# ALDH11A3 Aldedh domain-containing protein in Glycine max

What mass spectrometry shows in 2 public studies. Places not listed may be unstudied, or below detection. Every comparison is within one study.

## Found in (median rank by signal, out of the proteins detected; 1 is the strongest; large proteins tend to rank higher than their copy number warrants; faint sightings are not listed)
- leaf (Glycine max with Tetranychus urticae) — #500 of 840 (1 study)
- leaf — #530 of 850 (1 study)

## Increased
- flooding (2 days) vs non-flooded, in wild type, in roots including hypocotyl of 4-day-old soybean seedlings, cultivar Enrei: 3.9× (n=3)